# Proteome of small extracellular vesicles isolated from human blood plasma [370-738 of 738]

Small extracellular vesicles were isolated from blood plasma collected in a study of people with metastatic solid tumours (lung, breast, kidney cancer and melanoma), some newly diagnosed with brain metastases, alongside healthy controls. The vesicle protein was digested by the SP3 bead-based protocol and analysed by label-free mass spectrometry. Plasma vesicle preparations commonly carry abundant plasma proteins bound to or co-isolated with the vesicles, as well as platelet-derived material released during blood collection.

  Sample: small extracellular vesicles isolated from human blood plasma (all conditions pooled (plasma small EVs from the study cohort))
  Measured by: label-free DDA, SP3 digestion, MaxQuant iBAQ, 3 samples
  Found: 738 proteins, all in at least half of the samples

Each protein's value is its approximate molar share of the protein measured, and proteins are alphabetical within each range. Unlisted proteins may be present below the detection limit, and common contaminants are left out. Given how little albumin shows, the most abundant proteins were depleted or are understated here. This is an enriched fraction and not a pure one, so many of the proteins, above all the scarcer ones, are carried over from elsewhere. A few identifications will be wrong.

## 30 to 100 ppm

| symbol | protein name | known location |
| --- | --- | --- |
| ALDOC | Fructose-bisphosphate aldolase C |  |
| ANO6 | Anoctamin-6 | cell membrane |
| ANXA11 | Annexin A11 | cytoplasm and melanosome |
| ANXA7 | Annexin A7 |  |
| ATP1A1 | Sodium/potassium-transporting ATPase subunit alpha-1 | cell membrane and basolateral cell membrane |
| BASP1 | Brain acid soluble protein 1 | cell membrane and cell projection |
| C2 | Complement C2 | secreted and cell surface |
| C7 | Complement component C7 | secreted and target cell membrane |
| CAPZA2 | F-actin-capping protein subunit alpha-2 |  |
| CCT2 | T-complex protein 1 subunit beta | cytoplasm |
| CCT3 | T-complex protein 1 subunit gamma | cytoplasm |
| CCT7 | T-complex protein 1 subunit eta | cytoplasm |
| CDK16/CDK5/CDK1/… | Cyclin-dependent kinase 16 | cytoplasm and cytoplasmic vesicle |
| CFHR5 | Complement factor H-related protein 5 | secreted |
| CLDN3 | Claudin-3 | cell junction and tight junction |
| CMTM6 | CKLF-like MARVEL transmembrane domain-containing protein 6 | cell membrane and early endosome membrane |
| CSRP1 | Cysteine and glycine-rich protein 1 | nucleus |
| CTTN | Src substrate cortactin | cytoplasm and cytoskeleton |
| DIAPH1 | Protein diaphanous homolog 1 | cell membrane and cell projection |
| EIF5A/EIF5A2 | Eukaryotic translation initiation factor 5A-1 | cytoplasm and nucleus |
| EVA1B | Protein eva-1 homolog B | membrane |
| F12 | Coagulation factor XII | secreted |
| F13B | Coagulation factor XIII B chain | secreted |
| FBLN1 | Fibulin-1 | secreted and extracellular space |
| FCGBP | IgGFc-binding protein | secreted |
| FCGR3A | Low affinity immunoglobulin gamma Fc region receptor III-A | cell membrane and secreted |
| FYN | Tyrosine-protein kinase Fyn | cytoplasm and nucleus |
| G6PD | Glucose-6-phosphate 1-dehydrogenase | cytoplasm and cytosol |
| GDI1 | Rab GDP dissociation inhibitor alpha | cytoplasm and Golgi |
| GNA13 | Guanine nucleotide-binding protein subunit alpha-13 | cell membrane and melanosome |
| GNB2 | Guanine nucleotide-binding protein G(I)/G(S)/G(T) subunit beta-2 | cytoplasm and perinuclear region |
| GP6 | Platelet glycoprotein VI | cell membrane |
| GPI | Glucose-6-phosphate isomerase | cytoplasm and secreted |
| HBD | Hemoglobin subunit delta |  |
| IGFALS | Insulin-like growth factor-binding protein complex acid labile subunit | secreted and extracellular space |
| IGHV1-69-2 | Immunoglobulin heavy variable 1-69-2 | secreted and cell membrane |
| IGHV3-21 | Immunoglobulin heavy variable 3-21 | secreted and cell membrane |
| IGHV3-35 | Probable non-functional immunoglobulin heavy variable 3-35 | secreted and cell membrane |
| IGHV3-48 | Immunoglobulin heavy variable 3-48 | secreted and cell membrane |
| JAM3 | Junctional adhesion molecule C | cell membrane and cell junction |
| LASP1 | LIM and SH3 domain protein 1 | cytoplasm and cell cortex |
| LBP | Lipopolysaccharide-binding protein | secreted and cytoplasmic granule membrane |
| LGALSL | Galectin-related protein |  |
| MMRN1 | Multimerin-1 | secreted |
| NAPA | Alpha-soluble NSF attachment protein | cell membrane |
| NCK2 | Cytoplasmic protein NCK2 | cytoplasm and endoplasmic reticulum |
| NRAS/KRAS/HRAS | GTPase NRas | cell membrane and Golgi |
| OIT3 | Oncoprotein-induced transcript 3 protein | nucleus |
| P0DOX3 | Immunoglobulin delta heavy chain | secreted and cell membrane |
| PDLIM1 | PDZ and LIM domain protein 1 | cytoplasm and cytoskeleton |
| PFKP | ATP-dependent 6-phosphofructokinase, platelet type | cytoplasm |
| PGAM1/PGAM2 | Phosphoglycerate mutase 1 |  |
| PGLYRP2 | N-acetylmuramoyl-L-alanine amidase | secreted and membrane |
| PRDX1 | Peroxiredoxin-1 | cytoplasm and melanosome |
| PSMA5 | Proteasome subunit alpha type-5 | cytoplasm and nucleus |
| PTPRJ | Receptor-type tyrosine-protein phosphatase eta | cell membrane and cell projection |
| RAB5C/RAB5A | Ras-related protein Rab-5C | cell membrane and early endosome membrane |
| RBP4 | Retinol-binding protein 4 | secreted |
| RHOG | Rho-related GTP-binding protein RhoG | cell membrane |
| RRAS | Ras-related protein R-Ras | cell membrane |
| S100A4 | Protein S100-A4 | secreted and nucleus |
| SEPTIN5 | Septin-5 | cytoplasm and cytoskeleton |
| SERPINF1 | Pigment epithelium-derived factor | secreted and melanosome |
| SKAP2 | Src kinase-associated phosphoprotein 2 | cytoplasm |
| SOD1 | Superoxide dismutase [Cu-Zn] | cytoplasm and nucleus |
| SPN | Leukosialin | membrane and cell projection |
| SRGN | Serglycin | cytoplasmic granule and cytolytic granule |
| SRI | Sorcin | cytoplasm and sarcoplasmic reticulum membrane |
| STEAP3 | Metalloreductase STEAP3 | endosome membrane |
| TBXA2R | Thromboxane A2 receptor | cell membrane |
| TCP1 | T-complex protein 1 subunit alpha | cytoplasm and cytosol |
| TPM1 | Tropomyosin alpha-1 chain | cytoplasm and cytoskeleton |
| TSPAN15 | Tetraspanin-15 | cell membrane and late endosome membrane |
| TWF2 | Twinfilin-2 | cytoplasm and cytoskeleton |
| TYMP | Thymidine phosphorylase |  |
| WASF2 | Actin-binding protein WASF2 | cytoplasm and cytoskeleton |
| WIPF1 | WAS/WASL-interacting protein family member 1 | cytoplasmic vesicle and cytoplasm |

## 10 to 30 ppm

| gene | name | known location |
| --- | --- | --- |
| ACLY | ATP-citrate synthase | cytoplasm and cytosol |
| ACTR1A | Alpha-centractin | cytoplasm and cytoskeleton |
| AKR7A2 | Aflatoxin B1 aldehyde reductase member 2 | mitochondrion and Golgi |
| ANXA3 | Annexin A3 |  |
| ANXA5 | Annexin A5 |  |
| ARF4 | ADP-ribosylation factor 4 | Golgi and membrane |
| ARF6 | ADP-ribosylation factor 6 | cytoplasm and cytosol |
| ATP1B3 | Sodium/potassium-transporting ATPase subunit beta-3 | apical cell membrane and basolateral cell membrane |
| ATRN | Attractin | cell membrane and secreted |
| BCHE | Cholinesterase | secreted |
| BTK | Tyrosine-protein kinase BTK | cytoplasm and cell membrane |
| CA1 | Carbonic anhydrase 1 | cytoplasm |
| CALD1 | Caldesmon | cytoplasm and cytoskeleton |
| CCL5 | C-C motif chemokine 5 | secreted |
| CCT4 | T-complex protein 1 subunit delta | cytoplasm and melanosome |
| CCT5 | T-complex protein 1 subunit epsilon | cytoplasm and cytoskeleton |
| CCT8 | T-complex protein 1 subunit theta | cytoplasm and cytoskeleton |
| CD84 | SLAM family member 5 | cell membrane |
| CFP | Properdin | secreted |
| CHMP6 | Charged multivesicular body protein 6 | endomembrane system and endosome membrane |
| CLTA | Clathrin light chain A | cytoplasmic vesicle membrane and membrane |
| CLTC | Clathrin heavy chain 1 | cytoplasmic vesicle membrane and membrane |
| CNN2 | Calponin-2 |  |
| COLEC11 | Collectin-11 | secreted |
| CORO1B | Coronin-1B | cytoplasm and cytoskeleton |
| CPB2 | Carboxypeptidase B2 | secreted |
| CRP | C-reactive protein | secreted |
| CSK | Tyrosine-protein kinase CSK | cytoplasm and cell membrane |
| CXCR4 | C-X-C chemokine receptor type 4 | cell membrane and cell junction |
| CYFIP2 | Cytoplasmic FMR1-interacting protein 2 | cytoplasm and nucleus |
| DBNL | Drebrin-like protein | cytoplasm and cytoskeleton |
| DNM1L | Dynamin-1-like protein | cytoplasm and cytosol |
| DSTN | Destrin |  |
| DUSP3 | Dual specificity protein phosphatase 3 | nucleus and cytoplasm |
| ECM1 | Extracellular matrix protein 1 | secreted and extracellular space |
| EFNB1 | Ephrin-B1 | cell membrane and membrane raft |
| EHD1 | EH domain-containing protein 1 | recycling endosome membrane and early endosome membrane |
| EIF4A1 | Eukaryotic initiation factor 4A-I | cytoplasm and perinuclear region |
| EMILIN1 | EMILIN-1 | secreted and extracellular space |
| ESAM | Endothelial cell-selective adhesion molecule | cell junction and adherens junction |
| FCGR2A/FCGR2C | Low affinity immunoglobulin gamma Fc region receptor II-a | cell membrane |
| FCN1 | Ficolin-1 | secreted and cell membrane |
| FN3K | Fructosamine-3-kinase |  |
| GDI2 | Rab GDP dissociation inhibitor beta | cytoplasm and membrane |
| GGT1/GGT2P/GGT3P | Glutathione hydrolase 1 proenzyme | cell membrane |
| GLIPR2 | Golgi-associated plant pathogenesis-related protein 1 | Golgi |
| GPLD1 | Phosphatidylinositol-glycan-specific phospholipase D | secreted |
| GSR | Glutathione reductase, mitochondrial | mitochondrion and cytoplasm |
| H1-2/H1-4/H1-3/… | Histone H1.2 | nucleus and chromosome |
| HABP2 | Factor VII-activating protease | secreted |
| HNRNPK | Heterogeneous nuclear ribonucleoprotein K | cytoplasm and nucleus |
| HSP90AB1 | Heat shock protein HSP 90-beta | cytoplasm and melanosome |
| IGHV1-24 | Immunoglobulin heavy variable 1-24 | secreted and cell membrane |
| IGHV3-53/IGHV3-66 | Immunoglobulin heavy variable 3-53 | secreted and cell membrane |
| IGHV7-4-1 | Immunoglobulin heavy variable 7-4-1 | secreted and cell membrane |
| INF2 | Inverted formin-2 | cytoplasm and perinuclear region |
| ITIH3 | Inter-alpha-trypsin inhibitor heavy chain H3 | secreted |
| KIF2A | Kinesin-like protein KIF2A | cytoplasm and cytoskeleton |
| LPA | Apolipoprotein(a) |  |
| LRG1 | Leucine-rich alpha-2-glycoprotein | secreted |
| LTBP1 | Latent-transforming growth factor beta-binding protein 1 | secreted and extracellular space |
| LYZ | Lysozyme C | secreted |
| MBL2 | Mannose-binding protein C | secreted |
| MDH1 | Malate dehydrogenase, cytoplasmic | cytoplasm and cytosol |
| NCKAP1L | Nck-associated protein 1-like | cell membrane and cytoplasm |
| NCKIPSD | NCK-interacting protein with SH3 domain | nucleus |
| NHERF1 | Na(+)/H(+) exchange regulatory cofactor NHE-RF1 | cytoplasm and apical cell membrane |
| NRGN | Neurogranin |  |
| OSTF1 | Osteoclast-stimulating factor 1 | cytoplasm |
| PACSIN2 | Protein kinase C and casein kinase substrate in neurons protein 2 | cytoplasm and cytoskeleton |
| PARK7 | Parkinson disease protein 7 | cell membrane and cytoplasm |
| PCMT1 | Protein-L-isoaspartate(D-aspartate) O-methyltransferase | cytoplasm and cytosol |
| PDCD10 | Programmed cell death protein 10 | cytoplasm and Golgi |
| PDCD6IP | Programmed cell death 6-interacting protein | cytoplasm and cytosol |
| PDIA3 | Protein disulfide-isomerase A3 | endoplasmic reticulum and melanosome |
| PEBP1 | Phosphatidylethanolamine-binding protein 1 | cytoplasm |
| PFKL | ATP-dependent 6-phosphofructokinase, liver type | cytoplasm |
| PGD | 6-phosphogluconate dehydrogenase, decarboxylating | cytoplasm |
| PGM1 | Phosphoglucomutase-1 | cytoplasm |
| PIP4K2A | Phosphatidylinositol 5-phosphate 4-kinase type-2 alpha | cell membrane and nucleus |
| PLTP | Phospholipid transfer protein | secreted and nucleus |
| PPP2R1A | Serine/threonine-protein phosphatase 2A 65 kDa regulatory subunit A alpha isoform | cytoplasm and nucleus |
| PRDX5 | Peroxiredoxin-5, mitochondrial | mitochondrion and cytoplasm |
| PRKCA | Protein kinase C alpha type | cytoplasm and cell membrane |
| PSMA1 | Proteasome subunit alpha type-1 | cytoplasm and nucleus |
| PSMA2 | Proteasome subunit alpha type-2 | cytoplasm and nucleus |
| PSMA3 | Proteasome subunit alpha type-3 | cytoplasm and nucleus |
| PSMA6 | Proteasome subunit alpha type-6 | cytoplasm and nucleus |
| PSMA7 | Proteasome subunit alpha type-7 | cytoplasm and nucleus |
| PSMB1 | Proteasome subunit beta type-1 | cytoplasm and nucleus |
| PSMB2 | Proteasome subunit beta type-2 | cytoplasm and nucleus |
| PSMB3 | Proteasome subunit beta type-3 | cytoplasm and nucleus |
| PSME2 | Proteasome activator complex subunit 2 |  |
| PSTPIP2 | Proline-serine-threonine phosphatase-interacting protein 2 | cytoplasm and membrane |
| PTPN6 | Tyrosine-protein phosphatase non-receptor type 6 | cytoplasm and nucleus |
| PTPRA | Receptor-type tyrosine-protein phosphatase alpha | cell membrane and cell junction |
| RAB14 | Ras-related protein Rab-14 | recycling endosome and early endosome membrane |
| RAB1A | Ras-related protein Rab-1A | Golgi and endoplasmic reticulum |
| RAN | GTP-binding nuclear protein Ran | nucleus and cytoplasm |
| RAP1GAP2 | Rap1 GTPase-activating protein 2 | cytoplasm and perinuclear region |
| RGS18 | Regulator of G-protein signaling 18 | cytoplasm |
| SAR1A | Small COPII coat GTPase SAR1A | endoplasmic reticulum and Golgi |
| SELENOP | Selenoprotein P | secreted |
| SELP | P-selectin | cell membrane |
| SERPINA6 | Corticosteroid-binding globulin | secreted |
| SERPINA7 | Thyroxine-binding globulin | secreted |
| SERPINB6 | Serpin B6 | cytoplasm |
| SHBG | Sex hormone-binding globulin | secreted |
| SLC16A3 | Monocarboxylate transporter 4 | cell membrane and basolateral cell membrane |
| SLC16A7 | Monocarboxylate transporter 2 | cell membrane and basolateral cell membrane |
| SLC3A2 | Amino acid transporter heavy chain SLC3A2 | apical cell membrane and cell membrane |
| SLC43A3 | Equilibrative nucleobase transporter 1 | basolateral cell membrane |
| SLC44A2 | Choline transporter-like protein 2 | cell membrane and mitochondrion |
| SLC6A4 | Sodium-dependent serotonin transporter | cell membrane and endomembrane system |
| SPARC | SPARC | secreted and extracellular space |
| STX4 | Syntaxin-4 | cell membrane and cell projection |
| STX7 | Syntaxin-7 | early endosome membrane |
| STXBP3 | Syntaxin-binding protein 3 | cytoplasm and cytosol |
| SULT1A1/SULT1A2 | Sulfotransferase 1A1 | cytoplasm |
| SYTL4 | Synaptotagmin-like protein 4 | membrane and cell membrane |
| TALDO1 | Transaldolase | nucleus and cytoplasm |
| TBCA | Tubulin-specific chaperone A | cytoplasm and cytoskeleton |
| TFG | Protein TFG | endoplasmic reticulum |
| TKT | Transketolase |  |
| TUBA8 | Tubulin alpha-8 chain | cytoplasm and cytoskeleton |
| UBE2N/UBE2NL | Ubiquitin-conjugating enzyme E2 N | nucleus and cytoplasm |
| UBE2V1/UBE2V2 | Ubiquitin-conjugating enzyme E2 variant 1 | nucleus |
| VAMP8 | Vesicle-associated membrane protein 8 | lysosome and early endosome membrane |
| VDAC1 | Non-selective voltage-gated ion channel VDAC1 | mitochondrion and cell membrane |
| VIM | Vimentin | cytoplasm and cytoskeleton |
| WBP2 | WW domain-binding protein 2 | cytoplasm and nucleus |

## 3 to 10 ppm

| gene | name | known location |
| --- | --- | --- |
| ADCY6 | Adenylate cyclase type 6 | cell membrane and cell projection |
| AHCY | Adenosylhomocysteinase | cytoplasm and melanosome |
| AK1 | Adenylate kinase isoenzyme 1 | cytoplasm |
| ALOX12 | Polyunsaturated fatty acid lipoxygenase ALOX12 | cytoplasm and cytosol |
| AMPD2 | AMP deaminase 2 |  |
| ANGPTL6 | Angiopoietin-related protein 6 | secreted |
| ANPEP | Aminopeptidase N | cell membrane |
| ANXA2/ANXA2P2 | Annexin A2 | secreted and extracellular space |
| ANXA4 | Annexin A4 | zymogen granule membrane |
| APRT | Adenine phosphoribosyltransferase | cytoplasm |
| ARHGAP1 | Rho GTPase-activating protein 1 | cytoplasm |
| ARHGAP18 | Rho GTPase-activating protein 18 | cytoplasm |
| ARHGAP45 | Rho GTPase-activating protein 45 | cytoplasm and cell projection |
| ARRB1 | Beta-arrestin-1 | cytoplasm and nucleus |
| ATP6V1A | V-type proton ATPase catalytic subunit A | cytoplasm and cytosol |
| BLMH | Bleomycin hydrolase | cytoplasm and cytoplasmic granule |
| CA4 | Carbonic anhydrase 4 | cell membrane |
| CALR | Calreticulin | endoplasmic reticulum and cytoplasm |
| CAND1 | Cullin-associated NEDD8-dissociated protein 1 | cytoplasm and nucleus |
| CCS | Copper chaperone for superoxide dismutase | cytoplasm |
| CDC37 | Hsp90 co-chaperone Cdc37 | cytoplasm |
| CETP | Cholesteryl ester transfer protein | secreted |
| CFHR2 | Complement factor H-related protein 2 | secreted |
| CFHR3 | Complement factor H-related protein 3 | secreted |
| CLEC3B | Tetranectin | secreted |
| CMIP | C-Maf-inducing protein | nucleus and cytoplasm |
| CNDP2 | Cytosolic non-specific dipeptidase | cytoplasm |
| COPS5 | COP9 signalosome complex subunit 5 | cytoplasm and cytosol |
| CPNE3 | Copine-3 | nucleus and cytoplasm |
| CRKL | Crk-like protein |  |
| CTDSPL | CTD small phosphatase-like protein | nucleus |
| CTSA | Lysosomal protective protein | lysosome |
| DAAM1 | Disheveled-associated activator of morphogenesis 1 | cytoplasm and cytoskeleton |
| DARS1 | Aspartate--tRNA ligase, cytoplasmic | cytoplasm and cytosol |
| DCTN2 | Dynactin subunit 2 | cytoplasm and cytoskeleton |
| DERA | Deoxyribose-phosphate aldolase | cytoplasm and cytoplasmic granule |
| DNM2/DNM3 | Dynamin-2 | cytoplasm and cytoskeleton |
| DOK3 | Docking protein 3 | cytoplasm and cell membrane |
| DPYSL2 | Dihydropyrimidinase-related protein 2 | cytoplasm and cytosol |
| ERBIN | Erbin | cell junction and hemidesmosome |
| F9 | Coagulation factor IX | secreted |
| FHL1 | Four and a half LIM domains protein 1 | cytoplasm and nucleus |
| FLOT1 | Flotillin-1 | cell membrane and endosome |
| GMPR | GMP reductase 1 |  |
| GNAI3 | Guanine nucleotide-binding protein G(i) subunit alpha-3 | cytoplasm and cell membrane |
| GNAS | Guanine nucleotide-binding protein G(s) subunit alpha isoforms short | cell membrane |
| HGFAC | Hepatocyte growth factor activator serine protease | secreted |
| HSP90B1 | Endoplasmin | endoplasmic reticulum and sarcoplasmic reticulum lumen |
| HSPA5 | Endoplasmic reticulum chaperone BiP | endoplasmic reticulum and melanosome |
| IDH1 | Isocitrate dehydrogenase [NADP] cytoplasmic | cytoplasm and cytosol |
| IGHD | Immunoglobulin heavy constant delta | secreted and cell membrane |
| IQGAP2 | Ras GTPase-activating-like protein IQGAP2 |  |
| ITGA5 | Integrin alpha-5 | cell membrane and cell junction |
| KPNB1 | Importin subunit beta-1 | cytoplasm and nucleus |
| LCP2 | Lymphocyte cytosolic protein 2 | cytoplasm |
| LRRC32 | Transforming growth factor beta activator LRRC32 | cell membrane and cell surface |
| LTF | Lactotransferrin | secreted and cytoplasmic granule |
| LUM | Lumican | secreted and extracellular space |
| MFGE8 | Lactadherin | membrane and secreted |
| MGLL | Monoglyceride lipase | cytoplasm and cytosol |
| MPP1 | 55 kDa erythrocyte membrane protein | cell membrane and cell projection |
| MYLK | Myosin light chain kinase, smooth muscle | cytoplasm and cell projection |
| NEXN | Nexilin | cytoplasm and cytoskeleton |
| PA2G4 | Proliferation-associated protein 2G4 | cytoplasm and nucleus |
| PAFAH1B1 | Platelet-activating factor acetylhydrolase IB subunit beta | cytoplasm and cytoskeleton |
| PCBP1 | Poly(rC)-binding protein 1 | nucleus and cytoplasm |
| PCBP2 | Poly(rC)-binding protein 2 | nucleus and cytoplasm |
| PDCD6 | Programmed cell death protein 6 | endoplasmic reticulum and cytoplasmic vesicle |
| PDE5A | cGMP-specific 3',5'-cyclic phosphodiesterase |  |
| PEAR1 | Platelet endothelial aggregation receptor 1 | cell membrane and cell projection |
| PEF1 | Peflin | cytoplasm and endoplasmic reticulum |
| PRPS2/PRPS1 | Ribose-phosphate pyrophosphokinase 2 |  |
| PSMA4 | Proteasome subunit alpha type-4 | cytoplasm and nucleus |
| PSME1 | Proteasome activator complex subunit 1 |  |
| PTBP1 | Polypyrimidine tract-binding protein 1 | nucleus |
| PTPRC | Receptor-type tyrosine-protein phosphatase C | cell membrane and membrane raft |
| RASGRP2 | RAS guanyl-releasing protein 2 | cytoplasm and cytosol |
| RNH1 | Ribonuclease inhibitor | cytoplasm and nucleus |
| ROCK2 | Rho-associated protein kinase 2 | cytoplasm and cell membrane |
| RP2 | Protein XRP2 | cell membrane and cell projection |
| RPS2 | Small ribosomal subunit protein uS5 | cytoplasm and nucleus |
| SAA1/SAA2 | Serum amyloid A-1 protein | secreted |
| SARS1 | Serine--tRNA ligase, cytoplasmic | cytoplasm and nucleus |
| SERPINA10 | Protein Z-dependent protease inhibitor | secreted |
| SERPINE1 | Plasminogen activator inhibitor 1 | secreted |
| SLA2 | Src-like-adapter 2 | cytoplasm and cell membrane |
| SLC1A5 | Neutral amino acid transporter B(0) | cell membrane and melanosome |
| SLC7A5/SLC7A7/SLC7A6 | Large neutral amino acids transporter small subunit 1 | apical cell membrane and cell membrane |
| SLC9A1 | Sodium/hydrogen exchanger 1 | cell membrane and basolateral cell membrane |
| SPTB | Spectrin beta chain, erythrocytic | cytoplasm and cytoskeleton |
| STAT3 | Signal transducer and activator of transcription 3 | cytoplasm and nucleus |
| STIP1 | Stress-induced-phosphoprotein 1 | cytoplasm and nucleus |
| STK24 | Serine/threonine-protein kinase 24 | cytoplasm and nucleus |
| SULT1A4/SULT1A3 | Sulfotransferase 1A4 | cytoplasm |
| SUSD1 | Sushi domain-containing protein 1 | membrane |
| SYK | Tyrosine-protein kinase SYK | cell membrane and cytoplasm |
| TAOK3 | Serine/threonine-protein kinase TAO3 | cytoplasm and cell membrane |
| TKFC | Triokinase/FMN cyclase |  |
| TNC | Tenascin | secreted and extracellular space |
| TNIK/MAP4K4/MINK1 | TRAF2 and NCK-interacting protein kinase | nucleus and cytoplasm |
| TRIP10 | Cdc42-interacting protein 4 | cytoplasm and cytoskeleton |
| TUBA1A/TUBA3D/TUBA3C/… | Tubulin alpha-1A chain | cytoplasm and cytoskeleton |
| UBA1 | Ubiquitin-like modifier-activating enzyme 1 | cytoplasm and mitochondrion |
| UBA7 | Ubiquitin-like modifier-activating enzyme 7 | cytoplasm and nucleus |
| UBASH3B | Ubiquitin-associated and SH3 domain-containing protein B | cytoplasm and nucleus |
| UGP2 | UTP--glucose-1-phosphate uridylyltransferase | cytoplasm |
| VARS1 | Valine--tRNA ligase |  |
| VPS28 | Vacuolar protein sorting-associated protein 28 homolog | cell membrane and late endosome membrane |
| YES1 | Tyrosine-protein kinase Yes | cell membrane and cytoplasm |

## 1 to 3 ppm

| gene name | protein name | known location |
| --- | --- | --- |
| AARS1 | Alanine--tRNA ligase, cytoplasmic | cytoplasm and nucleus |
| ANK1 | Ankyrin-1 | cytoplasm and cytoskeleton |
| APPL2 | DCC-interacting protein 13-beta | early endosome membrane and nucleus |
| ARAP1 | Arf-GAP with Rho-GAP domain, ANK repeat and PH domain-containing protein 1 | cytoplasm and Golgi |
| ASAP2 | Arf-GAP with SH3 domain, ANK repeat and PH domain-containing protein 2 | cytoplasm and Golgi |
| ATIC | Bifunctional purine biosynthesis protein ATIC | cytoplasm and cytosol |
| ATP5F1A | ATP synthase F(1) complex subunit alpha, mitochondrial | mitochondrion and cell membrane |
| BTD | Biotinidase | secreted and extracellular space |
| C1RL | Complement C1r subcomponent-like protein | secreted |
| CCDC110 | Coiled-coil domain-containing protein 110 | nucleus |
| CCNY | Cyclin-Y | cell membrane and nucleus |
| CD109 | CD109 antigen | cell membrane |
| CNDP1 | Beta-Ala-His dipeptidase | secreted |
| COL6A1 | Collagen alpha-1(VI) chain | secreted and extracellular space |
| DCTN4 | Dynactin subunit 4 | cytoplasm and cytoskeleton |
| EEF2 | Elongation factor 2 | cytoplasm and nucleus |
| F11 | Coagulation factor XI | secreted |
| FASN | Fatty acid synthase | cytoplasm and melanosome |
| FETUB | Fetuin-B | secreted |
| GANAB | Neutral alpha-glucosidase AB | endoplasmic reticulum and Golgi |
| GRHPR | Glyoxylate reductase/hydroxypyruvate reductase |  |
| LCAT | Phosphatidylcholine-sterol acyltransferase | secreted |
| MST1/MST1L | Hepatocyte growth factor-like protein | secreted |
| NPEPPS | Puromycin-sensitive aminopeptidase | cytoplasm and cytosol |
| PLXNA4 | Plexin-A4 | cell membrane |
| PLXNB2 | Plexin-B2 | cell membrane |
| PLXNB3 | Plexin-B3 | cell membrane |
| PRG4 | Proteoglycan 4 | secreted |
| PRKCD | Protein kinase C delta type | cytoplasm and perinuclear region |
| PROZ | Vitamin K-dependent protein Z | secreted |
| RELN | Reelin | secreted and extracellular space |
| SERPINA5 | Plasma serine protease inhibitor | secreted and extracellular space |
| SND1 | Staphylococcal nuclease domain-containing protein 1 | cytoplasm and nucleus |
| SNTB1 | Beta-1-syntrophin | cell membrane and sarcolemma |
| SNX17 | Sorting nexin-17 | cytoplasm and early endosome |
| SNX2 | Sorting nexin-2 | early endosome membrane and cell projection |
| SNX3 | Sorting nexin-3 | early endosome and cytoplasmic vesicle |
| TARS1 | Threonine--tRNA ligase 1, cytoplasmic | cytoplasm |
| TGFB1I1 | Transforming growth factor beta-1-induced transcript 1 protein | cell junction and focal adhesion |
| TJP2 | Tight junction protein 2 | cell junction and adherens junction |
| UBE2O | (E3-independent) E2 ubiquitin-conjugating enzyme | cytoplasm and nucleus |
| UNC45A | Protein unc-45 homolog A | cytoplasm and perinuclear region |
| VAV1 | Proto-oncogene vav |  |
| WDR44 | WD repeat-containing protein 44 | cytoplasm and cytosol |

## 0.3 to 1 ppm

| gene | protein | known location |
| --- | --- | --- |
| DCTN1 | Dynactin subunit 1 | cytoplasm and cytoskeleton |
| DNM1 | Dynamin-1 | cell membrane and membrane |
| IL1RAP | Interleukin-1 receptor accessory protein | cell membrane and secreted |
| KALRN | Kalirin | cytoplasm and cytoskeleton |
| NID1 | Nidogen-1 | secreted and extracellular space |
| PLEC | Plectin | cytoplasm and cytoskeleton |
| PYGB/PYGM/PYGL | Glycogen phosphorylase, brain form |  |
| TGFBI | Transforming growth factor-beta-induced protein ig-h3 | secreted and extracellular space |